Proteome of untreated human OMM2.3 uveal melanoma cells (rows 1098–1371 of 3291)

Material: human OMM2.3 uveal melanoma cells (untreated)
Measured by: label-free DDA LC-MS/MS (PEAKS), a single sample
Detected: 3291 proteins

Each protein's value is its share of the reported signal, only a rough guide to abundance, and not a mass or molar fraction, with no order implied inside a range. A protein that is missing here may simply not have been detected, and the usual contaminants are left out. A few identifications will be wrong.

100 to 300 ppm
symbol	protein
AP2A1	AP-2 complex subunit alpha-1
AP2B1	AP-2 complex subunit beta
APOO	MICOS complex subunit
ARPC5	Actin-related protein 2/3 complex subunit 5
ATP7A	Copper-transporting ATPase 1
BRD4	Bromodomain-containing protein 4
CBX1	Chromobox protein homolog 1
CD99	CD99 antigen
CDK1	Cyclin-dependent kinase 1
CPNE1	Copine-1
CPSF1	Cleavage and polyadenylation specificity factor subunit 1
DAG1	Dystroglycan 1
DAZAP1	DAZ-associated protein 1
DOCK7	Dedicator of cytokinesis protein 7
DTYMK	Thymidylate kinase
EIF5B	Eukaryotic translation initiation factor 5B
ERAP1	Endoplasmic reticulum aminopeptidase 1
ESD	S-formylglutathione hydrolase
EXOSC10	Exosome complex component 10
FAF2	FAS-associated factor 2
FAM136A	Protein FAM136A
FAM3C	Protein FAM3C
FLOT1	Flotillin-1
G6PD	Glucose-6-phosphate 1-dehydrogenase
GAR1	H/ACA ribonucleoprotein complex subunit 1
GOLIM4	Golgi integral membrane protein 4
GOT1	Aspartate aminotransferase, cytoplasmic
HCCS	Holocytochrome c-type synthase
HDAC2	Histone deacetylase 2
HPDL	4-hydroxyphenylpyruvate dioxygenase-like protein
IK	Protein Red
IPO5	Importin-5
LRRFIP1	Leucine-rich repeat flightless-interacting protein 1
MAN2B1	Lysosomal alpha-mannosidase
MAP2K2	Dual specificity mitogen-activated protein kinase kinase 2
MRPL45	39S ribosomal protein L45 mitochondrial
MRPS2	Small ribosomal subunit protein uS2m
MRPS26	Small ribosomal subunit protein mS26
NAMPT	Nicotinamide phosphoribosyltransferase
NDUFA10	NADH dehydrogenase [ubiquinone] 1 alpha subcomplex subunit 10 mitochondrial
NDUFV1	NADH dehydrogenase [ubiquinone] flavoprotein 1, mitochondrial
NENF	Neudesin
NSDHL	Sterol-4-alpha-carboxylate 3-dehydrogenase, decarboxylating
PC	Pyruvate carboxylase, mitochondrial
PFN2	Profilin
PGM2	Phosphopentomutase
PICALM	Phosphatidylinositol-binding clathrin assembly protein
POLR1C	DNA-directed RNA polymerases I and III subunit RPAC1
PRRC2C	Protein PRRC2C
PSMD8	26S proteasome non-ATPase regulatory subunit 8
PTGES2	Prostaglandin E synthase 2
RAB13	Ras-related protein Rab-13
RBM15	RNA-binding protein 15
RPL37A	60S ribosomal protein L37a
RPS24	40S ribosomal protein S24
SCO1	Protein SCO1 homolog mitochondrial
SQSTM1	Sequestosome-1
SYMPK	Symplekin
TIMMDC1	Complex I assembly factor TIMMDC1, mitochondrial
TPP2	Tripeptidyl-peptidase 2
TRIP6	Thyroid receptor-interacting protein 6
WDR33	pre-mRNA 3' end processing protein WDR33
ZC3H14	Zinc finger CCCH domain-containing protein 14

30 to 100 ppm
gene	protein
ABCE1	ATP-binding cassette sub-family E member 1
ACP1	Low molecular weight phosphotyrosine protein phosphatase
ACSL1	Long-chain-fatty-acid--CoA ligase 1
ALDH3A2	Aldehyde dehydrogenase family 3 member A2
ANLN	Anillin
APEH	Acylamino-acid-releasing enzyme
ARHGEF2	Rho guanine nucleotide exchange factor 2
ARPC4	Actin-related protein 2/3 complex subunit 4
ASPH	Aspartyl/asparaginyl beta-hydroxylase
ATIC	Bifunctional purine biosynthesis protein ATIC
ATP2B4	Plasma membrane calcium-transporting ATPase 4
ATP5ME	ATP synthase F(0) complex subunit e, mitochondrial
ATP5MG	ATP synthase subunit g mitochondrial
ATP6V0A1	V-type proton ATPase 116 kDa subunit a 1
BCAT2	Branched-chain-amino-acid aminotransferase, mitochondrial
BLVRB	Flavin reductase (NADPH)
BRD2	Bromodomain-containing protein 2
BTF3	Transcription factor BTF3
C11orf98	Uncharacterized protein C11orf98
CCDC134	Coiled-coil domain-containing protein 134
CD2BP2	CD2 antigen cytoplasmic tail-binding protein 2
CDC73	Parafibromin
CDV3	Protein CDV3 homolog
CHAF1A	Chromatin assembly factor 1 subunit A
CHAMP1	Chromosome alignment-maintaining phosphoprotein 1
CHCHD2	Coiled-coil-helix-coiled-coil-helix domain-containing protein 2
CHID1	Chitinase domain-containing protein 1
CNN2	Calponin
COLGALT2	Procollagen galactosyltransferase 2
COMT	Catechol O-methyltransferase
CPSF3	Cleavage and polyadenylation specific factor 3 73kDa isoform CRA_b
CRYZ	Quinone oxidoreductase
CTBP1	C-terminal-binding protein 1
CTNNBL1	Beta-catenin-like protein 1
CTNND1	Catenin delta-1
CWC15	Spliceosome-associated protein CWC15 homolog
CYRIB	CYFIP-related Rac1 interactor B
DAD1	Dolichyl-diphosphooligosaccharide--protein glycosyltransferase subunit DAD1
DBI	Acyl-CoA-binding protein
DCTN1	Dynactin subunit 1
DDRGK1	DDRGK domain-containing protein 1
DDX39B	Spliceosome RNA helicase DDX39B
DDX42	ATP-dependent RNA helicase DDX42
DDX6	Probable ATP-dependent RNA helicase DDX6
DIDO1	Death-inducer obliterator 1
DNAJC11	DnaJ homolog subfamily C member 11
DYNC1I2	Cytoplasmic dynein 1 intermediate chain 2
EARS2	Probable glutamate--tRNA ligase mitochondrial
ECI1	Enoyl-CoA delta isomerase 1, mitochondrial
EEF1E1	Eukaryotic translation elongation factor 1 epsilon-1
EIF2A	Eukaryotic translation initiation factor 2A
EMC7	ER membrane protein complex subunit 7
EMG1	Ribosomal RNA small subunit methyltransferase NEP1
EPB41L2	Band 4.1-like protein 2
ETHE1	Persulfide dioxygenase ETHE1, mitochondrial
FAHD1	Oxaloacetate tautomerase FAHD1, mitochondrial
FAM50A	Protein FAM50A
FAM98A	Protein FAM98A
FAR1	Fatty acyl-CoA reductase 1
FKBP3	Peptidyl-prolyl cis-trans isomerase FKBP3
FLNB	Filamin-B
FTH1	Ferritin heavy chain
G3BP2	Ras GTPase-activating protein-binding protein 2
GDAP1	Ganglioside-induced differentiation-associated protein 1
GET3	ATPase GET3
GFPT1	Glutamine--fructose-6-phosphate aminotransferase [isomerizing] 1
GIPC1	PDZ domain-containing protein GIPC1
GNA11	Guanine nucleotide-binding protein subunit alpha-11
GNA13	Guanine nucleotide-binding protein subunit alpha-13
GNAI1	Guanine nucleotide-binding protein G(i) subunit alpha-1
GNAI3	Guanine nucleotide-binding protein G(i) subunit alpha-3
GNPDA1	Glucosamine-6-phosphate deaminase 1
GOLGB1	Golgin subfamily B member 1
GPR143	G-protein coupled receptor 143
GPX8	Probable glutathione peroxidase 8
GTF2F2	General transcription factor IIF subunit 2
GYG1	Glycogenin-1
HLA-A	HLA class I histocompatibility antigen, A alpha chain
HMGN1	Non-histone chromosomal protein HMG-14
HNRNPLL	Heterogeneous nuclear ribonucleoprotein L-like
HSPA4L	Heat shock 70 kDa protein 4L
HTRA2	Serine protease HTRA2, mitochondrial
ILVBL	2-hydroxyacyl-CoA lyase 2
IMMT	MICOS complex subunit MIC60
IMP4	U3 small nucleolar ribonucleoprotein protein IMP4
ITGB5	Integrin beta-5
KARS1	Lysine--tRNA ligase
KIF23	Kinesin-like protein
KIF5B	Kinesin-1 heavy chain
KNOP1	Lysine-rich nucleolar protein 1
KRI1	Protein KRI1 homolog
LIG3	DNA ligase 3
LNPEP	Leucyl-cystinyl aminopeptidase
MAGED2	Melanoma-associated antigen D2
MAT2B	Methionine adenosyltransferase 2 subunit beta
MFSD12	Major facilitator superfamily domain-containing protein 12
MICOS13	MICOS complex subunit MIC13
MOSPD2	Motile sperm domain-containing protein 2
MRPL19	Large ribosomal subunit protein bL19m
MRPL37	Large ribosomal subunit protein mL37
MRPL4	39S ribosomal protein L4 mitochondrial
MRPS18B	Small ribosomal subunit protein mS40
MRPS34	Small ribosomal subunit protein mS34
MRPS5	Small ribosomal subunit protein uS5m
MTX1	Metaxin-1
MYO5A	Unconventional myosin-Va
NCOA5	Nuclear receptor coactivator 5
NCSTN	Nicastrin
NDC1	Nucleoporin NDC1
NDUFA13	NADH dehydrogenase [ubiquinone] 1 alpha subcomplex subunit 13
NDUFB11	NADH dehydrogenase [ubiquinone] 1 beta subcomplex subunit 11, mitochondrial
NDUFB5	NADH dehydrogenase [ubiquinone] 1 beta subcomplex subunit 5 mitochondrial
NDUFS5	NADH dehydrogenase [ubiquinone] iron-sulfur protein 5
NGDN	Neuroguidin
NIT2	Omega-amidase NIT2
NMT1	Glycylpeptide N-tetradecanoyltransferase 1
NPEPPS	Aminopeptidase
NPTN	Neuroplastin
NSA2	Ribosome biogenesis protein NSA2 homolog
NSF	Vesicle-fusing ATPase
NUCB2	Nucleobindin-2
NUP160	Nuclear pore complex protein Nup160
NXF1	Nuclear RNA export factor 1
OAT	Ornithine aminotransferase, mitochondrial
OLA1	Obg-like ATPase 1
OSBPL8	Oxysterol-binding protein-related protein 8
PCNP	PEST proteolytic signal-containing nuclear protein
PELP1	Proline-, glutamic acid- and leucine-rich protein 1
PFDN2	Prefoldin subunit 2
PIGT	GPI transamidase component PIG-T
PIR	Pirin
PITRM1	Presequence protease, mitochondrial
PLIN3	Perilipin-3
PPIL1	Peptidyl-prolyl cis-trans isomerase-like 1
PPP1R12A	Protein phosphatase 1 regulatory subunit 12A
PRCP	Lysosomal Pro-X carboxypeptidase
PREB	Guanine nucleotide-exchange factor SEC12
PRKAR1A	cAMP-dependent protein kinase type I-alpha regulatory subunit
PRMT5	Protein arginine N-methyltransferase 5
PRODH	Proline dehydrogenase 1, mitochondrial
PRP4K	Serine/threonine-protein kinase PRP4 homolog
PSMD12	26S proteasome non-ATPase regulatory subunit 12
PSMD14	26S proteasome non-ATPase regulatory subunit 14
PTRH2	Peptidyl-tRNA hydrolase 2, mitochondrial
RAB8A	Ras-related protein Rab-8A
RBM12B	RNA-binding protein 12B
RBM22	Pre-mRNA-splicing factor RBM22
RBM26	RNA-binding protein 26
RBM34	RNA-binding protein 34
RBM4	RNA-binding protein 4
RNF20	E3 ubiquitin-protein ligase BRE1A
RNH1	Ribonuclease inhibitor
RNMT	mRNA cap guanine-N(7) methyltransferase
ROMO1	Reactive oxygen species modulator 1
RPF2	Ribosome production factor 2 homolog
RPRD1B	Regulation of nuclear pre-mRNA domain-containing protein 1B
RPS15	40S ribosomal protein S15
RPS27	Small ribosomal subunit protein eS27
RRS1	Ribosome biogenesis regulatory protein homolog
SCARB1	SCARB1 protein
SCO2	Protein SCO2 homolog, mitochondrial
SCPEP1	Retinoid-inducible serine carboxypeptidase
SDCBP	Syntenin-1
SEC11C	Signal peptidase complex catalytic subunit SEC11
SF3B4	Splicing factor 3B subunit 4
SIN3A	Paired amphipathic helix protein Sin3a
SLC25A24	Mitochondrial adenyl nucleotide antiporter SLC25A24
SLC29A1	Equilibrative nucleoside transporter 1
SMARCE1	SWI/SNF-related matrix-associated actin-dependent regulator of chromatin subfamily E member 1
SOD2	Superoxide dismutase [Mn], mitochondrial
SPAG9	C-Jun-amino-terminal kinase-interacting protein 4
SPART	Spartin
SPRYD4	SPRY domain-containing protein 4
SRP54	Signal recognition particle subunit SRP54
SUMO1	Small ubiquitin-related modifier 1
SUPT6H	Transcription elongation factor SPT6
SYNE2	Nesprin-2
SYNJ2BP	Synaptojanin-2-binding protein
TEX10	Testis-expressed protein 10
TFG	Protein TFG
TIMM13	Mitochondrial import inner membrane translocase subunit Tim13
TIMM21	Mitochondrial import inner membrane translocase subunit Tim21
TMED4	Transmembrane emp24 domain-containing protein 4
TMEM126A	Transmembrane protein 126A
TMX2	Thioredoxin-related transmembrane protein 2
TMX4	Thioredoxin-related transmembrane protein 4
TPM1	Tropomyosin 1 (Alpha) isoform CRA_m
TPT1	Translationally-controlled tumor protein
TRIM33	E3 ubiquitin-protein ligase TRIM33
TRMT2A	tRNA (uracil-5-)-methyltransferase homolog A
TTLL12	Tubulin--tyrosine ligase-like protein 12
TXLNA	Alpha-taxilin
TXNRD1	Thioredoxin reductase 1 cytoplasmic
U2AF1	Splicing factor U2AF 35 kDa subunit
UBE2M	NEDD8-conjugating enzyme Ubc12
UBE2N	Ubiquitin-conjugating enzyme E2 N
UCHL5	Ubiquitin carboxyl-terminal hydrolase isozyme L5
UHRF1	E3 ubiquitin-protein ligase UHRF1
UQCRQ	Cytochrome b-c1 complex subunit 8
USO1	General vesicular transport factor p115
UTP15	U3 small nucleolar RNA-associated protein 15 homolog
UTP3	Something about silencing protein 10
UTP4	U3 small nucleolar RNA-associated protein 4 homolog
VAMP3	Vesicle-associated membrane protein 3
VCL	Vinculin
WDFY1	WD repeat and FYVE domain-containing protein 1
WDR46	WD repeat-containing protein 46
WDR5	WD repeat-containing protein 5
YWHAH	14-3-3 protein eta
ZC3HAV1	Zinc finger CCCH-type antiviral protein 1
ZRANB2	Zinc finger Ran-binding domain-containing protein 2